# Clostridioides difficile rpmA (Large ribosomal subunit protein bL27)

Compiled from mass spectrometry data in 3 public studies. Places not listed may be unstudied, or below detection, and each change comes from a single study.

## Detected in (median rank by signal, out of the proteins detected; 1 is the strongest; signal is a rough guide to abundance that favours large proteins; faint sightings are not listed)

• cultured cells	no. 79 of 1600 (3 studies, 52 to 190)
• cultured cells (Clostridioides difficile with Agathobacter rectalis)	no. 560 of 1700 (1 study)

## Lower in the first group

• Clostridioides difficile 630 grown anaerobically in mGAM medium | co-culture with Agathobacter rectalis vs mono-culture | 3.4-fold (n=4)